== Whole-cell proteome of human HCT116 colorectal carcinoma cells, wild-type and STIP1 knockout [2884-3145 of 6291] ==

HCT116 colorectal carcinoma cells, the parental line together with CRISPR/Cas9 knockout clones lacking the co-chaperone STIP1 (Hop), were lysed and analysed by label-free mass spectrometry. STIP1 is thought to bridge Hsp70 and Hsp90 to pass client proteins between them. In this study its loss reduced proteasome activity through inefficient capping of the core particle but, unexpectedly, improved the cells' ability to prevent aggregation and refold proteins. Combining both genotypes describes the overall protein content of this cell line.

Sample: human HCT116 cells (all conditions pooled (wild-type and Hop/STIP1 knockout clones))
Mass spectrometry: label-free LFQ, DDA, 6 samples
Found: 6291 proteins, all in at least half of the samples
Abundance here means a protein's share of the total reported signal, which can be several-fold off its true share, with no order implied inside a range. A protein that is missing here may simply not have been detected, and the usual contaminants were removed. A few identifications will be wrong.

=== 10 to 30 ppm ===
{"gene_name": "ABT1", "accession": "Q9ULW3"}
{"gene_name": "ADA", "accession": "P00813"}
{"gene_name": "AGO2", "accession": "Q9UKV8"}
{"gene_name": "ALAS1", "accession": "P13196"}
{"gene_name": "ALG1", "accession": "Q9BT22"}
{"gene_name": "AP1M2", "accession": "Q9Y6Q5"}
{"gene_name": "ARFGAP1", "accession": "Q8N6T3"}
{"gene_name": "ARFIP2", "accession": "P53365"}
{"gene_name": "ARMC6", "accession": "Q6NXE6"}
{"gene_name": "ATG3", "accession": "Q9NT62"}
{"gene_name": "ATP6V1H", "accession": "Q9UI12"}
{"gene_name": "BAZ2A", "accession": "Q9UIF9"}
{"gene_name": "BCL2L13", "accession": "Q9BXK5"}
{"gene_name": "CAB39", "accession": "Q9Y376"}
{"gene_name": "CADM4", "accession": "Q8NFZ8"}
{"gene_name": "CBFB", "accession": "Q13951"}
{"gene_name": "CCDC22", "accession": "O60826"}
{"gene_name": "CCDC97", "accession": "Q96F63"}
{"gene_name": "CCNB1", "accession": "P14635"}
{"gene_name": "CDK2AP1", "accession": "O14519"}
{"gene_name": "CFDP1", "accession": "Q9UEE9"}
{"gene_name": "CGGBP1", "accession": "Q9UFW8"}
{"gene_name": "CHAF1B", "accession": "Q13112"}
{"gene_name": "CHCHD4", "accession": "Q8N4Q1"}
{"gene_name": "CHCHD6", "accession": "Q9BRQ6"}
{"gene_name": "CHP1", "accession": "Q99653"}
{"gene_name": "CIZ1", "accession": "Q9ULV3"}
{"gene_name": "CLIP2", "accession": "Q9UDT6"}
{"gene_name": "CLPTM1L", "accession": "Q96KA5"}
{"gene_name": "CMAS", "accession": "Q8NFW8"}
{"gene_name": "COA4", "accession": "Q9NYJ1"}
{"gene_name": "COA6", "accession": "Q5JTJ3"}
{"gene_name": "COG2", "accession": "Q14746"}
{"gene_name": "COG7", "accession": "P83436"}
{"gene_name": "CREBBP", "accession": "Q92793"}
{"gene_name": "CREG1", "accession": "O75629"}
{"gene_name": "CSNK1D", "accession": "P48730"}
{"gene_name": "CTSA", "accession": "P10619"}
{"gene_name": "CTU2", "accession": "Q2VPK5"}
{"gene_name": "CUX1", "accession": "P39880"}
{"gene_name": "CZIB", "accession": "Q9NWV4"}
{"gene_name": "DAD1", "accession": "P61803"}
{"gene_name": "DBT", "accession": "P11182"}
{"gene_name": "DDX28", "accession": "Q9NUL7"}
{"gene_name": "DDX49", "accession": "Q9Y6V7"}
{"gene_name": "DDX55", "accession": "Q8NHQ9"}
{"gene_name": "DHRS7", "accession": "Q9Y394"}
{"gene_name": "DNAJB12", "accession": "Q9NXW2"}
{"gene_name": "DNASE2", "accession": "O00115"}
{"gene_name": "DPH2", "accession": "Q9BQC3"}
{"gene_name": "DPP9", "accession": "Q86TI2"}
{"gene_name": "DR1", "accession": "Q01658"}
{"gene_name": "DSC2", "accession": "Q02487"}
{"gene_name": "DYNLT1", "accession": "P63172"}
{"gene_name": "EIF2B2", "accession": "P49770"}
{"gene_name": "EIF2B3", "accession": "Q9NR50"}
{"gene_name": "EML3", "accession": "Q32P44"}
{"gene_name": "ENPP4", "accession": "Q9Y6X5"}
{"gene_name": "ERCC6L", "accession": "Q2NKX8"}
{"gene_name": "ERGIC3", "accession": "Q9Y282"}
{"gene_name": "ESRP2", "accession": "Q9H6T0"}
{"gene_name": "EXOSC1", "accession": "Q9Y3B2"}
{"gene_name": "FAM169A", "accession": "Q9Y6X4"}
{"gene_name": "FKBP15", "accession": "Q5T1M5"}
{"gene_name": "FKBP9", "accession": "O95302"}
{"gene_name": "FLAD1", "accession": "Q8NFF5"}
{"gene_name": "FLOT2", "accession": "Q14254"}
{"gene_name": "FLYWCH2", "accession": "Q96CP2"}
{"gene_name": "FNTA", "accession": "P49354"}
{"gene_name": "GADD45GIP1", "accession": "Q8TAE8"}
{"gene_name": "GCDH", "accession": "Q92947"}
{"gene_name": "GGA2", "accession": "Q9UJY4"}
{"gene_name": "GGCT", "accession": "O75223"}
{"gene_name": "GINS3", "accession": "Q9BRX5"}
{"gene_name": "GLA", "accession": "P06280"}
{"gene_name": "GMPPB", "accession": "Q9Y5P6"}
{"gene_name": "GNAI1", "accession": "P63096"}
{"gene_name": "GNL3L", "accession": "Q9NVN8"}
{"gene_name": "GNPAT", "accession": "O15228"}
{"gene_name": "GOLGA4", "accession": "Q13439"}
{"gene_name": "GOLM2", "accession": "Q6P4E1"}
{"gene_name": "GRIPAP1", "accession": "Q4V328"}
{"gene_name": "GRK2", "accession": "P25098"}
{"gene_name": "GSK3A", "accession": "P49840"}
{"gene_name": "GTF3C3", "accession": "Q9Y5Q9"}
{"gene_name": "HERC1", "accession": "Q15751"}
{"gene_name": "HERC2", "accession": "O95714"}
{"gene_name": "HIP1", "accession": "O00291"}
{"gene_name": "HMGN5", "accession": "P82970"}
{"gene_name": "HSPA13", "accession": "P48723"}
{"gene_name": "INTS5", "accession": "Q6P9B9"}
{"gene_name": "INTS9", "accession": "Q9NV88"}
{"gene_name": "IREB2", "accession": "P48200"}
{"gene_name": "IRF2BP2", "accession": "Q7Z5L9"}
{"gene_name": "IST1", "accession": "P53990"}
{"gene_name": "ISY1", "accession": "Q9ULR0"}
{"gene_name": "ITCH", "accession": "Q96J02"}
{"gene_name": "ITGB5", "accession": "P18084"}
{"gene_name": "KDM2A", "accession": "Q9Y2K7"}
{"gene_name": "KIF20A", "accession": "O95235"}
{"gene_name": "KIFBP", "accession": "Q96EK5"}
{"gene_name": "KITLG", "accession": "P21583"}
{"gene_name": "KTI12", "accession": "Q96EK9"}
{"gene_name": "L2HGDH", "accession": "Q9H9P8"}
{"gene_name": "L3MBTL3", "accession": "Q96JM7"}
{"gene_name": "LARP7", "accession": "Q4G0J3"}
{"gene_name": "LDLR", "accession": "P01130"}
{"gene_name": "LPCAT4", "accession": "Q643R3"}
{"gene_name": "LRCH3", "accession": "Q96II8"}
{"gene_name": "LSM1", "accession": "O15116"}
{"gene_name": "LSM12", "accession": "Q3MHD2"}
{"gene_name": "LSM14A", "accession": "Q8ND56"}
{"gene_name": "LZIC", "accession": "Q8WZA0"}
{"gene_name": "M0QYT0", "accession": "M0QYT0"}
{"gene_name": "MARCKSL1", "accession": "P49006"}
{"gene_name": "MBNL2", "accession": "Q5VZF2"}
{"gene_name": "MED14", "accession": "O60244"}
{"gene_name": "MED24", "accession": "O75448"}
{"gene_name": "METTL13", "accession": "Q8N6R0"}
{"gene_name": "MORC3", "accession": "Q14149"}
{"gene_name": "MORF4L1", "accession": "Q9UBU8"}
{"gene_name": "MPHOSPH6", "accession": "Q99547"}
{"gene_name": "MRPL23", "accession": "Q16540"}
{"gene_name": "MRPL24", "accession": "Q96A35"}
{"gene_name": "MRPL27", "accession": "Q9P0M9"}
{"gene_name": "MRPL30", "accession": "Q8TCC3"}
{"gene_name": "MRPL48", "accession": "Q96GC5"}
{"gene_name": "MRPS12", "accession": "O15235"}
{"gene_name": "MRPS26", "accession": "Q9BYN8"}
{"gene_name": "MYCBP2", "accession": "O75592"}
{"gene_name": "NAB2", "accession": "Q15742"}
{"gene_name": "NAPA", "accession": "P54920"}
{"gene_name": "NCAPD3", "accession": "P42695"}
{"gene_name": "NCBP3", "accession": "Q53F19"}
{"gene_name": "NCDN", "accession": "Q9UBB6"}
{"gene_name": "NCK1", "accession": "P16333"}
{"gene_name": "NCOR2", "accession": "Q9Y618"}
{"gene_name": "NDUFAF3", "accession": "Q9BU61"}
{"gene_name": "NDUFB3", "accession": "O43676"}
{"gene_name": "NDUFB6", "accession": "O95139"}
{"gene_name": "NDUFS7", "accession": "O75251"}
{"gene_name": "NFU1", "accession": "Q9UMS0"}
{"gene_name": "NLRP2", "accession": "Q9NX02"}
{"gene_name": "NOA1", "accession": "Q8NC60"}
{"gene_name": "NOL8", "accession": "Q76FK4"}
{"gene_name": "NOL9", "accession": "Q5SY16"}
{"gene_name": "NPC1", "accession": "O15118"}
{"gene_name": "NPTN", "accession": "Q9Y639"}
{"gene_name": "NRF1", "accession": "Q16656"}
{"gene_name": "NT5DC2", "accession": "Q9H857"}
{"gene_name": "NUP58", "accession": "Q9BVL2"}
{"gene_name": "NUSAP1", "accession": "Q9BXS6"}
{"gene_name": "OCIAD2", "accession": "Q56VL3"}
{"gene_name": "ORC4", "accession": "O43929"}
{"gene_name": "PALM2AKAP2", "accession": "Q9Y2D5"}
{"gene_name": "PARD3", "accession": "Q8TEW0"}
{"gene_name": "PAWR", "accession": "Q96IZ0"}
{"gene_name": "PAXX", "accession": "Q9BUH6"}
{"gene_name": "PCLAF", "accession": "Q15004"}
{"gene_name": "PCYT1A", "accession": "P49585"}
{"gene_name": "PEX3", "accession": "P56589"}
{"gene_name": "PHC3", "accession": "Q8NDX5"}
{"gene_name": "PHLDB2", "accession": "Q86SQ0"}
{"gene_name": "PINX1", "accession": "Q96BK5"}
{"gene_name": "PLCG2", "accession": "P16885"}
{"gene_name": "PLK1", "accession": "P53350"}
{"gene_name": "POLR3A", "accession": "O14802"}
{"gene_name": "POM121C", "accession": "A8CG34"}
{"gene_name": "PPM1B", "accession": "O75688"}
{"gene_name": "PPP1R2/PPP1R2B", "accession": "P41236"}
{"gene_name": "PPP4R3A", "accession": "Q6IN85"}
{"gene_name": "PPWD1", "accession": "Q96BP3"}
{"gene_name": "PRAF2", "accession": "O60831"}
{"gene_name": "PRCC", "accession": "Q92733"}
{"gene_name": "PSPH", "accession": "P78330"}
{"gene_name": "PTGR1", "accession": "Q14914"}
{"gene_name": "PTPRF", "accession": "P10586"}
{"gene_name": "PYCR3", "accession": "Q53H96"}
{"gene_name": "QRSL1", "accession": "Q9H0R6"}
{"gene_name": "RAB18", "accession": "Q9NP72"}
{"gene_name": "RAB3GAP2", "accession": "Q9H2M9"}
{"gene_name": "RAC2", "accession": "P15153"}
{"gene_name": "RAD50", "accession": "Q92878"}
{"gene_name": "RAP1A", "accession": "P62834"}
{"gene_name": "RBM19", "accession": "Q9Y4C8"}
{"gene_name": "RCOR1", "accession": "Q9UKL0"}
{"gene_name": "RER1", "accession": "O15258"}
{"gene_name": "RMDN3", "accession": "Q96TC7"}
{"gene_name": "RNF31", "accession": "Q96EP0"}
{"gene_name": "RNGTT", "accession": "O60942"}
{"gene_name": "RPAP1", "accession": "Q9BWH6"}
{"gene_name": "RPIA", "accession": "P49247"}
{"gene_name": "RPP30", "accession": "P78346"}
{"gene_name": "RSL24D1", "accession": "Q9UHA3"}
{"gene_name": "RTF1", "accession": "Q92541"}
{"gene_name": "RTN3", "accession": "O95197"}
{"gene_name": "SACM1L", "accession": "Q9NTJ5"}
{"gene_name": "SASS6", "accession": "Q6UVJ0"}
{"gene_name": "SCAF11", "accession": "Q99590"}
{"gene_name": "SCARB1", "accession": "Q8WTV0"}
{"gene_name": "SCLY", "accession": "A0A0A0MQU4"}
{"gene_name": "SCOC", "accession": "Q9UIL1"}
{"gene_name": "SEH1L", "accession": "Q96EE3"}
{"gene_name": "SELENOI", "accession": "Q9C0D9"}
{"gene_name": "SELENOT", "accession": "P62341"}
{"gene_name": "SH2D4A", "accession": "Q9H788"}
{"gene_name": "SH3GLB1", "accession": "Q9Y371"}
{"gene_name": "SIAE", "accession": "Q9HAT2"}
{"gene_name": "SIRT1", "accession": "Q96EB6"}
{"gene_name": "SLC25A13", "accession": "Q9UJS0"}
{"gene_name": "SLC25A4", "accession": "P12235"}
{"gene_name": "SLC27A4", "accession": "Q6P1M0"}
{"gene_name": "SLC4A2", "accession": "P04920"}
{"gene_name": "SMURF2", "accession": "Q9HAU4"}
{"gene_name": "SNAP29", "accession": "O95721"}
{"gene_name": "SP1", "accession": "P08047"}
{"gene_name": "SPAG5", "accession": "Q96R06"}
{"gene_name": "SPTY2D1", "accession": "Q68D10"}
{"gene_name": "SRGAP2/SRGAP2B/SRGAP2C", "accession": "O75044"}
{"gene_name": "SRXN1", "accession": "Q9BYN0"}
{"gene_name": "STAMBP", "accession": "O95630"}
{"gene_name": "STK3", "accession": "Q13188"}
{"gene_name": "TAF2", "accession": "Q6P1X5"}
{"gene_name": "TAF6", "accession": "P49848"}
{"gene_name": "TAP1", "accession": "Q03518"}
{"gene_name": "TCF20", "accession": "Q9UGU0"}
{"gene_name": "TFB2M", "accession": "Q9H5Q4"}
{"gene_name": "TFCP2", "accession": "Q12800"}
{"gene_name": "TIGAR", "accession": "Q9NQ88"}
{"gene_name": "TIMELESS", "accession": "Q9UNS1"}
{"gene_name": "TJP3", "accession": "O95049"}
{"gene_name": "TM9SF1", "accession": "O15321"}
{"gene_name": "TM9SF4", "accession": "Q92544"}
{"gene_name": "TMX2", "accession": "Q9Y320"}
{"gene_name": "TNFAIP2", "accession": "Q03169"}
{"gene_name": "TRAPPC3", "accession": "O43617"}
{"gene_name": "TRIM56", "accession": "Q9BRZ2"}
{"gene_name": "TRIP11", "accession": "Q15643"}
{"gene_name": "TRMT5", "accession": "Q32P41"}
{"gene_name": "TRMT6", "accession": "Q9UJA5"}
{"gene_name": "TRNT1", "accession": "Q96Q11"}
{"gene_name": "TSC22D1", "accession": "Q15714"}
{"gene_name": "TUBGCP2", "accession": "Q9BSJ2"}
{"gene_name": "TUBGCP3", "accession": "Q96CW5"}
{"gene_name": "UBL5", "accession": "Q9BZL1"}
{"gene_name": "UBLCP1", "accession": "Q8WVY7"}
{"gene_name": "UFC1", "accession": "Q9Y3C8"}
{"gene_name": "UNC119B", "accession": "A6NIH7"}
{"gene_name": "UNK", "accession": "Q9C0B0"}
{"gene_name": "URB2", "accession": "Q14146"}
{"gene_name": "USP4", "accession": "Q13107"}
{"gene_name": "UTP23", "accession": "Q9BRU9"}
{"gene_name": "VAC14", "accession": "Q08AM6"}
{"gene_name": "VEZF1", "accession": "Q14119"}
{"gene_name": "VPS37B", "accession": "Q9H9H4"}
{"gene_name": "WDR18", "accession": "Q9BV38"}
{"gene_name": "XPOT", "accession": "O43592"}
{"gene_name": "YTHDF1", "accession": "Q9BYJ9"}
{"gene_name": "ZFAND1", "accession": "Q8TCF1"}
{"gene_name": "ZFP91", "accession": "Q96JP5"}
{"gene_name": "ZNF384", "accession": "Q8TF68"}
{"gene_name": "ZRANB2", "accession": "O95218"}